Drosophila melanogaster Egalitarian, isoform B (egl) [Q9W1K4]

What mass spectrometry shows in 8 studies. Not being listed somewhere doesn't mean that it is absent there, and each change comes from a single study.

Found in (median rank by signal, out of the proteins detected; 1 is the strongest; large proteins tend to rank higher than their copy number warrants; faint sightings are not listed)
prepupa	#2200 of 6900 (1 study)
S2R+ cells	#1800 of 4200 (1 study)
larva	#2200 of 5100 (2 studies, 1700 to 2600)

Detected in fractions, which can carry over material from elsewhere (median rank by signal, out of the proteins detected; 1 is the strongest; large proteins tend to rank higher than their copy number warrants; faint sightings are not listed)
S2 cells, lipid droplets	#860 of 4100 (1 study)

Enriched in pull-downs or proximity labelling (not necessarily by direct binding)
anti-dCoREST pull-down vs IgG control [anti-dCoREST pull-downs from nuclear extracts of Drosophila melanogaster S2 cells]: 7.8x (n=4)
detour:GFP pull-down vs GFP alone [anti-GFP pull-downs from Drosophila S2 cells vs anti-GFP pull-downs from Drosophila S2 cells expressing GFP]: quantified only in detour:GFP (n=3)
MIM-Emerald pull-down vs yw control pull-down [anti-GFP pull-downs from salivary glands of third instar Drosophila melanogaster larvae]: 5.1x (n=4)
Cmb:GFP with GFP nanobody-TurboID vs flies without Cmb:GFP [streptavidin pull-downs from testes lysates of Drosophila expressing GFP nanobody-TurboID]: quantified only in Cmb:GFP (n=3)